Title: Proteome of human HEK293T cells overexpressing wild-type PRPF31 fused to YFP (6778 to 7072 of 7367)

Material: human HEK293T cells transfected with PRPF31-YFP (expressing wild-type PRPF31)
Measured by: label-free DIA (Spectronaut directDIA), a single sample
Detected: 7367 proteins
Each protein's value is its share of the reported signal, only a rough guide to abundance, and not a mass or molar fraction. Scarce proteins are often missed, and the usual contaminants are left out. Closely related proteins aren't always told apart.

Alsin (ALS2) [Q96Q42]: 1.9 ppm; Acyl-CoA dehydrogenase family member 10 (ACAD10) [Q6JQN1]: 1.9 ppm; Fibroblast growth factor receptor 1 (FGFR1) [P11362]: 1.9 ppm; Homeobox protein SIX4 (SIX4) [Q9UIU6]: 1.9 ppm; Cyclic AMP-dependent transcription factor ATF-7 (ATF7) [P17544]: 1.9 ppm; Alpha-mannosidase 2x (MAN2A2) [P49641]: 1.9 ppm; F-box/WD repeat-containing protein 8 (FBXW8) [Q8N3Y1]: 1.9 ppm; Treslin (TICRR) [Q7Z2Z1]: 1.9 ppm; Unconventional myosin-Vb (MYO5B) [Q9ULV0]: 1.9 ppm; Transcription factor E2F3 (E2F3) [O00716]: 1.9 ppm; TBC1 domain family member 8B (TBC1D8B) [Q0IIM8]: 1.9 ppm; Zinc finger CCHC domain-containing protein 7 (ZCCHC7) [Q8N3Z6]: 1.8 ppm.
Zinc finger protein with KRAB and SCAN domains 4 (ZKSCAN4) [Q969J2]: 1.8 ppm; Ephrin type-A receptor 3 (EPHA3) [P29320]: 1.8 ppm; RNA exonuclease 1 homolog (REXO1) [Q8N1G1]: 1.8 ppm; Tropomodulin-2 (TMOD2) [Q9NZR1]: 1.8 ppm; Leucine-rich repeat and calponin homology domain-containing protein 4 (LRCH4) [O75427]: 1.8 ppm; Centromere protein R (ITGB3BP) [Q13352]: 1.8 ppm; RecQ-mediated genome instability protein 2 (RMI2) [Q96E14]: 1.8 ppm; Protein disulfide isomerase CRELD1 (CRELD1) [Q96HD1]: 1.8 ppm; Transcription factor TFIIIB component B'' homolog (BDP1) [A6H8Y1]: 1.8 ppm; SUN domain-containing protein 2 (SUN2) [Q9UH99]: 1.8 ppm; Ephrin-A5 (EFNA5) [P52803]: 1.8 ppm; Zinc finger and BTB domain-containing protein 39 (ZBTB39) [O15060]: 1.8 ppm.
KN motif and ankyrin repeat domain-containing protein 1 (KANK1) [Q14678]: 1.8 ppm; TP53-regulated inhibitor of apoptosis 1 (TRIAP1) [O43715]: 1.8 ppm; Kinesin-like protein KIF16B (KIF16B) [Q96L93]: 1.8 ppm; MAP kinase-activated protein kinase 5 (MAPKAPK5) [Q8IW41]: 1.8 ppm; RING finger and SPRY domain-containing protein 1 (RSPRY1) [Q96DX4]: 1.8 ppm; 5-azacytidine-induced protein 2 (AZI2) [Q9H6S1]: 1.8 ppm; Single-strand DNA endonuclease ASTE1 (ASTE1) [Q2TB18]: 1.8 ppm; Acyl-CoA:lysophosphatidylglycerol acyltransferase 1 (LPGAT1) [Q92604]: 1.8 ppm; Gap junction gamma-1 protein (GJC1) [P36383]: 1.8 ppm; Syntaxin-2 (STX2) [P32856]: 1.8 ppm; Uronyl 2-sulfotransferase (UST) [Q9Y2C2]: 1.8 ppm; Protein kinase C and casein kinase substrate in neurons protein 1 (PACSIN1) [Q9BY11]: 1.8 ppm.
Zinc finger protein 234 (ZNF234) [Q14588]: 1.8 ppm; Mitogen-activated protein kinase kinase kinase 21 (MAP3K21) [Q5TCX8]: 1.8 ppm; Collagen alpha-1(IV) chain (COL4A1) [P02462]: 1.8 ppm; N-acetylglucosamine-1-phosphotransferase subunit gamma (GNPTG) [Q9UJJ9]: 1.8 ppm; Protein MTSS 2 (MTSS2) [Q765P7]: 1.8 ppm; 1-acylglycerol-3-phosphate O-acyltransferase ABHD5 (ABHD5) [Q8WTS1]: 1.8 ppm; ATR-interacting protein (ATRIP) [Q8WXE1]: 1.8 ppm; Myb-related protein B (MYBL2) [P10244]: 1.8 ppm; Histone deacetylase 8 (HDAC8) [Q9BY41]: 1.8 ppm; Rho family-interacting cell polarization regulator 1 (RIPOR1) [Q6ZS17]: 1.8 ppm; Lysine-specific demethylase 5B (KDM5B) [Q9UGL1]: 1.8 ppm; Malonyl-CoA decarboxylase, mitochondrial (MLYCD) [O95822]: 1.8 ppm.
WD repeat-containing protein 53 (WDR53) [Q7Z5U6]: 1.8 ppm; BRD4-interacting chromatin-remodeling complex-associated protein (BICRA) [Q9NZM4]: 1.8 ppm; Peroxisomal targeting signal 2 receptor (PEX7) [O00628]: 1.8 ppm; Proline/serine-rich coiled-coil protein 1 (PSRC1) [Q6PGN9]: 1.8 ppm; Transcriptional enhancer factor TEF-3 (TEAD4) [Q15561]: 1.8 ppm; Protein FAM219A (FAM219A) [Q8IW50]: 1.8 ppm; Rho-related BTB domain-containing protein 3 (RHOBTB3) [O94955]: 1.8 ppm; Polyprenol dehydrogenase (DHRSX) [Q8N5I4]: 1.8 ppm; Sodium/hydrogen exchanger 7 (SLC9A7) [Q96T83]: 1.8 ppm; General transcription factor 3C polypeptide 6 (GTF3C6) [Q969F1]: 1.8 ppm; E3 ubiquitin-protein ligase COP1 (COP1) [Q8NHY2]: 1.8 ppm; CD99 antigen (CD99) [P14209]: 1.8 ppm.
Activity-dependent neuroprotector homeobox protein 2 (ADNP2) [Q6IQ32]: 1.8 ppm; Mediator of RNA polymerase II transcription subunit 21 (MED21) [Q13503]: 1.8 ppm; Zinc finger protein 691 (ZNF691) [Q5VV52]: 1.8 ppm; E3 ubiquitin-protein ligase UBR3 (UBR3) [Q6ZT12]: 1.8 ppm; Microtubule-associated serine/threonine-protein kinase 2 (MAST2) [Q6P0Q8]: 1.8 ppm; Paralemmin-3 (PALM3) [A6NDB9]: 1.8 ppm; Calpain-15 (CAPN15) [O75808]: 1.8 ppm; Biotinidase (BTD) [P43251]: 1.8 ppm; Axin-1 (AXIN1) [O15169]: 1.8 ppm; Mitochondrial basic amino acids transporter (SLC25A29) [Q8N8R3]: 1.7 ppm; Serine/threonine-protein kinase Sgk3 (SGK3) [Q96BR1]: 1.7 ppm; Cysteine-rich protein 2 (CRIP2) [P52943]: 1.7 ppm.
Regulator of G-protein signaling 7 (RGS7) [P49802]: 1.7 ppm; Phospholipid-transporting ATPase IF (ATP11B) [Q9Y2G3]: 1.7 ppm; Beta/gamma crystallin domain-containing protein 1 (CRYBG1) [Q9Y4K1]: 1.7 ppm; Electrogenic sodium bicarbonate cotransporter 1 (SLC4A4) [Q9Y6R1]: 1.7 ppm; Reticulophagy regulator 2 (RETREG2) [Q8NC44]: 1.7 ppm; Zinc finger protein 516 (ZNF516) [Q92618]: 1.7 ppm; F-box DNA helicase 1 (FBH1) [Q8NFZ0]: 1.7 ppm; Intraflagellar transport protein 57 homolog (IFT57) [Q9NWB7]: 1.7 ppm; snRNA-activating protein complex subunit 2 (SNAPC2) [Q13487]: 1.7 ppm; Forkhead box protein O1 (FOXO1) [Q12778]: 1.7 ppm; Protein YAE1 homolog (YAE1) [Q9NRH1]: 1.7 ppm; GEM-interacting protein (GMIP) [Q9P107]: 1.7 ppm.
CD109 antigen (CD109) [Q6YHK3]: 1.7 ppm; Zinc finger CCHC domain-containing protein 9 (ZCCHC9) [Q8N567]: 1.7 ppm; Choline dehydrogenase, mitochondrial (CHDH) [Q8NE62]: 1.7 ppm; Protein cordon-bleu (COBL) [O75128]: 1.7 ppm; Integrin alpha-8 (ITGA8) [P53708]: 1.7 ppm; AP-5 complex subunit beta-1 (AP5B1) [Q2VPB7]: 1.7 ppm; AP-5 complex subunit sigma-1 (AP5S1) [Q9NUS5]: 1.7 ppm; Neuroepithelial cell-transforming gene 1 protein (NET1) [Q7Z628]: 1.7 ppm; Spindlin interactor and repressor of chromatin-binding protein (SPINDOC) [Q9BUA3]: 1.7 ppm; T-cell immunomodulatory protein (ITFG1) [Q8TB96]: 1.7 ppm; Zinc finger protein 724 (ZNF724) [A8MTY0]: 1.7 ppm; Selenoprotein N (SELENON) [Q9NZV5]: 1.7 ppm.
WD and tetratricopeptide repeats protein 1 (WDTC1) [Q8N5D0]: 1.7 ppm; Kalirin (KALRN) [O60229]: 1.7 ppm; Eukaryotic translation initiation factor 4E-binding protein 2 (EIF4EBP2) [Q13542]: 1.7 ppm; Mitoguardin 2 (MIGA2) [Q7L4E1]: 1.7 ppm; Zinc finger protein castor homolog 1 (CASZ1) [Q86V15]: 1.7 ppm; N-acetyllactosaminide beta-1,3-N-acetylglucosaminyltransferase 2 (B3GNT2) [Q9NY97]: 1.7 ppm; Palmitoyltransferase ZDHHC18 (ZDHHC18) [Q9NUE0]: 1.7 ppm; Tyrosine-protein kinase ABL1 (ABL1) [P00519]: 1.7 ppm; 2-oxoglutarate and iron-dependent oxygenase JMJD4 (JMJD4) [Q9H9V9]: 1.7 ppm; FXYD domain-containing ion transport regulator 6 (FXYD6) [Q9H0Q3]: 1.7 ppm; Proline-rich protein 3 (PRR3) [P79522]: 1.7 ppm; Stonin-2 (STON2) [Q8WXE9]: 1.7 ppm.
Protein FAM135A (FAM135A) [Q9P2D6]: 1.7 ppm; N-chimaerin (CHN1) [P15882]: 1.6 ppm; BTB/POZ domain-containing protein KCTD18 (KCTD18) [Q6PI47]: 1.6 ppm; Cytochrome P450 4X1 (CYP4X1) [Q8N118]: 1.6 ppm; Polyphosphoinositide phosphatase (FIG4) [Q92562]: 1.6 ppm; Protein angel homolog 1 (ANGEL1) [Q9UNK9]: 1.6 ppm; Volume-regulated anion channel subunit LRRC8E (LRRC8E) [Q6NSJ5]: 1.6 ppm; Anthrax toxin receptor 2 (ANTXR2) [P58335]: 1.6 ppm; Fanconi-associated nuclease 1 (FAN1) [Q9Y2M0]: 1.6 ppm; STE20-related kinase adapter protein alpha (STRADA) [Q7RTN6]: 1.6 ppm; FUN14 domain-containing protein 1 (FUNDC1) [Q8IVP5]: 1.6 ppm; Prolow-density lipoprotein receptor-related protein 1 (LRP1) [Q07954]: 1.6 ppm.
Mucolipin-3 (MCOLN3) [Q8TDD5]: 1.6 ppm; AP-5 complex subunit zeta-1 (AP5Z1) [O43299]: 1.6 ppm; UBX domain-containing protein 2B (UBXN2B) [Q14CS0]: 1.6 ppm; Tetraspanin-33 (TSPAN33) [Q86UF1]: 1.6 ppm; Insulin receptor substrate 2 (IRS2) [Q9Y4H2]: 1.6 ppm; Protein PRR14L (PRR14L) [Q5THK1]: 1.6 ppm; RanBP-type and C3HC4-type zinc finger-containing protein 1 (RBCK1) [Q9BYM8]: 1.6 ppm; Zinc finger and BTB domain-containing protein 14 (ZBTB14) [O43829]: 1.6 ppm; Asparagine synthetase domain-containing protein 1 (ASNSD1) [Q9NWL6]: 1.6 ppm; Protein salvador homolog 1 (SAV1) [Q9H4B6]: 1.6 ppm; LIM domain transcription factor LMO4 (LMO4) [P61968]: 1.6 ppm; Pleckstrin homology domain-containing family A member 2 (PLEKHA2) [Q9HB19]: 1.6 ppm.
Peptidyl-tRNA hydrolase (PTRH1) [Q86Y79]: 1.6 ppm; E3 ubiquitin-protein ligase MIB2 (MIB2) [Q96AX9]: 1.6 ppm; Guanine nucleotide exchange factor subunit RIC1 (RIC1) [Q4ADV7]: 1.6 ppm; Teashirt homolog 3 (TSHZ3) [Q63HK5]: 1.6 ppm; Fanconi anemia core complex-associated protein 100 (FAAP100) [Q0VG06]: 1.6 ppm; Krev interaction trapped protein 1 (KRIT1) [O00522]: 1.6 ppm; Polyisoprenoid diphosphate/phosphate phosphohydrolase PLPP6 (PLPP6) [Q8IY26]: 1.6 ppm; Neurogenic locus notch homolog protein 1 (NOTCH1) [P46531]: 1.6 ppm; Rho-related GTP-binding protein RhoE (RND3) [P61587]: 1.6 ppm; E3 ubiquitin-protein ligase CHFR (CHFR) [Q96EP1]: 1.6 ppm; Ankyrin repeat and MYND domain-containing protein 2 (ANKMY2) [Q8IV38]: 1.6 ppm; Pleckstrin homology-like domain family B member 1 (PHLDB1) [Q86UU1]: 1.6 ppm.
Phosphatidate phosphatase LPIN2 (LPIN2) [Q92539]: 1.6 ppm; Histone deacetylase complex subunit SAP30L (SAP30L) [Q9HAJ7]: 1.6 ppm; Deubiquitinase DESI2 (DESI2) [Q9BSY9]: 1.6 ppm; Nuclear factor of activated T-cells, cytoplasmic 3 (NFATC3) [Q12968]: 1.6 ppm; Glypican-6 (GPC6) [Q9Y625]: 1.6 ppm; Zinc finger protein 511 (ZNF511) [Q8NB15]: 1.6 ppm; Histone-lysine N-methyltransferase SETD5 (SETD5) [Q9C0A6]: 1.6 ppm; Cell cycle checkpoint protein RAD17 (RAD17) [O75943]: 1.6 ppm; E3 ubiquitin-protein ligase TRAF7 (TRAF7) [Q6Q0C0]: 1.5 ppm; Molybdate-anion transporter (MFSD5) [Q6N075]: 1.5 ppm; Mucolipin-1 (MCOLN1) [Q9GZU1]: 1.5 ppm; Hepatocyte nuclear factor 3-gamma (FOXA3) [P55318]: 1.5 ppm.
Protein GOLM2 (GOLM2) [Q6P4E1]: 1.5 ppm; PR domain zinc finger protein 15 (PRDM15) [P57071]: 1.5 ppm; Centrosomal protein of 78 kDa (CEP78) [Q5JTW2]: 1.5 ppm; Centrosomal protein of 112 kDa (CEP112) [Q8N8E3]: 1.5 ppm; Follistatin-related protein 1 (FSTL1) [Q12841]: 1.5 ppm; Rho GTPase-activating protein SYDE1 (SYDE1) [Q6ZW31]: 1.5 ppm; Formylglycine-generating enzyme (SUMF1) [Q8NBK3]: 1.5 ppm; Neuronal cell adhesion molecule (NRCAM) [Q92823]: 1.5 ppm; PHD finger protein 20 (PHF20) [Q9BVI0]: 1.5 ppm; SS18-like protein 2 (SS18L2) [Q9UHA2]: 1.5 ppm; Bromodomain-containing protein 9 (BRD9) [Q9H8M2]: 1.5 ppm; BBSome complex member BBS7 (BBS7) [Q8IWZ6]: 1.5 ppm.
Protein fem-1 homolog A (FEM1A) [Q9BSK4]: 1.5 ppm; Voltage-gated potassium channel subunit beta-2 (KCNAB2) [Q13303]: 1.5 ppm; Intermembrane lipid transfer protein VPS13B (VPS13B) [Q7Z7G8]: 1.5 ppm; Junctophilin-1 (JPH1) [Q9HDC5]: 1.5 ppm; NEDD4-binding protein 2 (N4BP2) [Q86UW6]: 1.5 ppm; Zinc finger protein 608 (ZNF608) [Q9ULD9]: 1.5 ppm; Protein N-lysine methyltransferase METTL21D (VCPKMT) [Q9H867]: 1.5 ppm; Protein FAM83B (FAM83B) [Q5T0W9]: 1.5 ppm; Little elongation complex subunit 1 (ICE1) [Q9Y2F5]: 1.5 ppm; Diacylglycerol O-acyltransferase 1 (DGAT1) [O75907]: 1.5 ppm; Carboxyl-terminal PDZ ligand of neuronal nitric oxide synthase protein (NOS1AP) [O75052]: 1.5 ppm; DNA helicase MCM9 (MCM9) [Q9NXL9]: 1.5 ppm.
Sorting nexin-8 (SNX8) [Q9Y5X2]: 1.5 ppm; Zinc finger MIZ domain-containing protein 2 (ZMIZ2) [Q8NF64]: 1.5 ppm; Cyclin-T2 (CCNT2) [O60583]: 1.5 ppm; RNA pseudouridylate synthase domain-containing protein 1 (RPUSD1) [Q9UJJ7]: 1.5 ppm; Protocadherin-9 (PCDH9) [Q9HC56]: 1.5 ppm; Y+L amino acid transporter 2 (SLC7A6) [Q92536]: 1.5 ppm; Ubiquitin-protein ligase E3B (UBE3B) [Q7Z3V4]: 1.5 ppm; C-Maf-inducing protein (CMIP) [Q8IY22]: 1.5 ppm; Heat shock factor protein 1 (HSF1) [Q00613]: 1.5 ppm; Aryl hydrocarbon receptor nuclear translocator (ARNT) [P27540]: 1.5 ppm; Homologous recombination OB-fold protein (HROB) [Q8N3J3]: 1.5 ppm; Myeloid differentiation primary response protein MyD88 (MYD88) [Q99836]: 1.5 ppm.
Cyclic AMP-dependent transcription factor ATF-2 (ATF2) [P15336]: 1.5 ppm; P2X purinoceptor 4 (P2RX4) [Q99571]: 1.5 ppm; Cerebral cavernous malformations 2 protein (CCM2) [Q9BSQ5]: 1.5 ppm; Phosphoinositide 3-kinase adapter protein 1 (PIK3AP1) [Q6ZUJ8]: 1.5 ppm; Selenocysteine insertion sequence-binding protein 2 (SECISBP2) [Q96T21]: 1.5 ppm; Serine/threonine-protein kinase ULK1 (ULK1) [O75385]: 1.5 ppm; Ataxin-1-like (ATXN1L) [P0C7T5]: 1.5 ppm; Myotubularin-related protein 13 (SBF2) [Q86WG5]: 1.5 ppm; TRAF3-interacting protein 1 (TRAF3IP1) [Q8TDR0]: 1.5 ppm; [Pyruvate dehydrogenase [acetyl-transferring]]-phosphatase 2, mitochondrial (PDP2) [Q9P2J9]: 1.5 ppm; DCN1-like protein 3 (DCUN1D3) [Q8IWE4]: 1.5 ppm; Protein SERAC1 (SERAC1) [Q96JX3]: 1.5 ppm.
Short transient receptor potential channel 4-associated protein (TRPC4AP) [Q8TEL6]: 1.5 ppm; Ankyrin repeat domain-containing protein 39 (ANKRD39) [Q53RE8]: 1.5 ppm; Galactocerebrosidase (GALC) [P54803]: 1.5 ppm; Cyclin-dependent kinase 2-associated protein 1 (CDK2AP1) [O14519]: 1.5 ppm; Disks large-associated protein 4 (DLGAP4) [Q9Y2H0]: 1.5 ppm; Ras-associating and dilute domain-containing protein (RADIL) [Q96JH8]: 1.5 ppm; Transmembrane protein 102 (TMEM102) [Q8N9M5]: 1.5 ppm; U2 small nuclear ribonucleoprotein auxiliary factor 35 kDa subunit-related protein 1 (ZRSR2P1/ZRSR2) [Q15695]: 1.4 ppm; E3 ubiquitin-protein ligase RNFT1 (RNFT1) [Q5M7Z0]: 1.4 ppm; Tigger transposable element-derived protein 2 (TIGD2) [Q4W5G0]: 1.4 ppm; Ubiquitin carboxyl-terminal hydrolase 38 (USP38) [Q8NB14]: 1.4 ppm; HLA class II histocompatibility antigen, DRB1 beta chain (HLA-DRB1) [P01911]: 1.4 ppm.
Probable tRNA (uracil-O(2)-)-methyltransferase (TRMT44) [Q8IYL2]: 1.4 ppm; FGFR1 oncogene partner 2 (FGFR1OP2) [Q9NVK5]: 1.4 ppm; Zinc finger protein 444 (ZNF444) [Q8N0Y2]: 1.4 ppm; F-box/WD repeat-containing protein 2 (FBXW2) [Q9UKT8]: 1.4 ppm; Serine/threonine-protein phosphatase 6 regulatory ankyrin repeat subunit B (ANKRD44) [Q8N8A2]: 1.4 ppm; Disheveled-associated activator of morphogenesis 1 (DAAM1) [Q9Y4D1]: 1.4 ppm; Talin-2 (TLN2) [Q9Y4G6]: 1.4 ppm; Transmembrane protein 161B (TMEM161B) [Q8NDZ6]: 1.4 ppm; Zinc finger and SCAN domain-containing protein 25 (ZSCAN25) [Q6NSZ9]: 1.4 ppm; DENN domain-containing protein 1A (DENND1A) [Q8TEH3]: 1.4 ppm; SCAN domain-containing protein 1 (SCAND1) [P57086]: 1.4 ppm; Protein NATD1 (NATD1) [Q8N6N6]: 1.4 ppm.
FRAS1-related extracellular matrix protein 2 (FREM2) [Q5SZK8]: 1.4 ppm; Microtubule cross-linking factor 1 (MTCL1) [Q9Y4B5]: 1.4 ppm; Dual specificity testis-specific protein kinase 2 (TESK2) [Q96S53]: 1.4 ppm; GAS2-like protein 3 (GAS2L3) [Q86XJ1]: 1.4 ppm; Ubiquitin-conjugating enzyme E2 J2 (UBE2J2) [Q8N2K1]: 1.4 ppm; 3-hydroxy-3-methylglutaryl-coenzyme A reductase (HMGCR) [P04035]: 1.4 ppm; DNA polymerase lambda (POLL) [Q9UGP5]: 1.4 ppm; Zinc finger protein 226 (ZNF226) [Q9NYT6]: 1.4 ppm; Clusterin (CLU) [P10909]: 1.4 ppm; Ephrin-B3 (EFNB3) [Q15768]: 1.4 ppm; Pleckstrin homology domain-containing family O member 2 (PLEKHO2) [Q8TD55]: 1.4 ppm; Zinc finger C4H2 domain-containing protein (ZC4H2) [Q9NQZ6]: 1.4 ppm.
Sharpin (SHARPIN) [Q9H0F6]: 1.4 ppm; Apoptosis-stimulating of p53 protein 1 (PPP1R13B) [Q96KQ4]: 1.4 ppm; Coiled-coil domain-containing protein 28A (CCDC28A) [Q8IWP9]: 1.4 ppm; G-protein coupled receptor-associated protein LMBRD2 (LMBRD2) [Q68DH5]: 1.4 ppm; Zinc finger protein 217 (ZNF217) [O75362]: 1.4 ppm; Inositol hexakisphosphate and diphosphoinositol-pentakisphosphate kinase 1 (PPIP5K1) [Q6PFW1]: 1.4 ppm; Multivesicular body subunit 12B (MVB12B) [Q9H7P6]: 1.4 ppm; Sestrin-3 (SESN3) [P58005]: 1.4 ppm; Amyloid beta precursor protein binding family B member 2 (APBB2) [Q92870]: 1.4 ppm; Magnesium transporter NIPA2 (NIPA2) [Q8N8Q9]: 1.4 ppm; DBF4-type zinc finger-containing protein 2 (ZDBF2) [Q9HCK1]: 1.4 ppm; Zinc finger protein 219 (ZNF219) [Q9P2Y4]: 1.4 ppm.
Intraflagellar transport protein 140 homolog (IFT140) [Q96RY7]: 1.4 ppm; Kelch repeat and BTB domain-containing protein 2 (KBTBD2) [Q8IY47]: 1.4 ppm; PH domain leucine-rich repeat-containing protein phosphatase 2 (PHLPP2) [Q6ZVD8]: 1.4 ppm; Serine/threonine-protein kinase 32C (STK32C) [Q86UX6]: 1.4 ppm; Mitogen-activated protein kinase kinase kinase 1 (MAP3K1) [Q13233]: 1.3 ppm; Eukaryotic translation initiation factor 2-alpha kinase 3 (EIF2AK3) [Q9NZJ5]: 1.3 ppm; Ski oncogene (SKI) [P12755]: 1.3 ppm; Protein FAM222B (FAM222B) [Q8WU58]: 1.3 ppm; KATNB1-like protein 1 (KATNBL1) [Q9H079]: 1.3 ppm; Polycomb protein SCMH1 (SCMH1) [Q96GD3]: 1.3 ppm; F-box only protein 46 (FBXO46) [Q6PJ61]: 1.3 ppm; Netrin receptor UNC5B (UNC5B) [Q8IZJ1]: 1.3 ppm.
Protein phosphatase 1 regulatory subunit 37 (PPP1R37) [O75864]: 1.3 ppm; Meiosis regulator and mRNA stability factor 1 (MARF1) [Q9Y4F3]: 1.3 ppm; 2-oxoglutarate and iron-dependent oxygenase domain-containing protein 2 (OGFOD2) [Q6N063]: 1.3 ppm; Zinc finger protein DPF3 (DPF3) [Q92784]: 1.3 ppm; Kelch-like protein 12 (KLHL12) [Q53G59]: 1.3 ppm; PRELI domain-containing protein 1, mitochondrial (PRELID1) [Q9Y255]: 1.3 ppm; BOS complex subunit NOMO1 (NOMO1) [Q15155]: 1.3 ppm; Protein phosphatase PTC7 homolog (PPTC7) [Q8NI37]: 1.3 ppm; Oxidoreductase-like domain-containing protein 1 (OXLD1) [Q5BKU9]: 1.3 ppm; Centrosomal protein of 85 kDa-like (CEP85L) [Q5SZL2]: 1.3 ppm; Transmembrane protein 131-like (TMEM131L) [A2VDJ0]: 1.3 ppm; Polycomb group protein ASXL1 (ASXL1) [Q8IXJ9]: 1.3 ppm.
Band 4.1-like protein 4B (EPB41L4B) [Q9H329]: 1.3 ppm; Band 4.1-like protein 1 (EPB41L1) [Q9H4G0]: 1.3 ppm; Sorbin and SH3 domain-containing protein 2 (SORBS2) [O94875]: 1.3 ppm; Centrosome-associated protein CEP250 (CEP250) [Q9BV73]: 1.3 ppm; Dual specificity mitogen-activated protein kinase kinase 5 (MAP2K5) [Q13163]: 1.3 ppm; Monoacylglycerol lipase ABHD6 (ABHD6) [Q9BV23]: 1.3 ppm; Palmitoyltransferase ZDHHC5 (ZDHHC5) [Q9C0B5]: 1.3 ppm; Ribitol-5-phosphate xylosyltransferase 1 (RXYLT1) [Q9Y2B1]: 1.3 ppm; DnaJ homolog subfamily C member 14 (DNAJC14) [Q6Y2X3]: 1.3 ppm; Post-GPI attachment to proteins factor 6 (PGAP6) [Q9HCN3]: 1.3 ppm; Ubiquitin carboxyl-terminal hydrolase 25 (USP25) [Q9UHP3]: 1.3 ppm; Zinc finger protein 654 (ZNF654) [Q8IZM8]: 1.3 ppm.
E3 SUMO-protein ligase ZBED1 (ZBED1) [O96006]: 1.3 ppm; Protein phosphatase 1 regulatory subunit 35 (PPP1R35) [Q8TAP8]: 1.3 ppm; WD repeat-containing protein 19 (WDR19) [Q8NEZ3]: 1.3 ppm; Clathrin coat assembly protein AP180 (SNAP91) [O60641]: 1.3 ppm; Signal-induced proliferation-associated 1-like protein 1 (SIPA1L1) [O43166]: 1.3 ppm; Casein kinase I isoform gamma-1 (CSNK1G1) [Q9HCP0]: 1.3 ppm; Signal-induced proliferation-associated protein 1 (SIPA1) [Q96FS4]: 1.3 ppm.